Title: TCDM_14375 40S ribosomal protein S25 in Trypanosoma cruzi

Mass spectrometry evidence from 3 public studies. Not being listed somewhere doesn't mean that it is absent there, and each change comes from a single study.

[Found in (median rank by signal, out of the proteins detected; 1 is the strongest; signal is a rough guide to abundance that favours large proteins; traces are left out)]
• cultured cells  #240 of 3200 (3 studies, 170 to 1000)
• cultured cells  #270 of 1900 (1 study)
• cultured cells (Trypanosoma cruzi with Rattus norvegicus)  #2100 of 3100 (1 study)

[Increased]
• cell-derived trypomastigotes vs epimastigotes [Trypanosoma cruzi Sylvio X10 cell culture-derived trypomastigotes from infected H9-C2 cardiomyocyte cultures vs Trypanosoma cruzi Sylvio X10 epimastigotes from axenic culture]: 1.5-fold (n=4)

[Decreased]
• metacyclic trypomastigotes vs epimastigotes [Trypanosoma cruzi Sylvio X10 metacyclic trypomastigotes purified from culture vs Trypanosoma cruzi Sylvio X10 epimastigotes from axenic culture]: 2.4-fold (n=4)
• amastigotes vs epimastigotes [Trypanosoma cruzi Sylvio X10 amastigotes purified from infected H9-C2 cardiomyocyte cultures vs Trypanosoma cruzi Sylvio X10 epimastigotes from axenic culture]: 3.8-fold (n=4)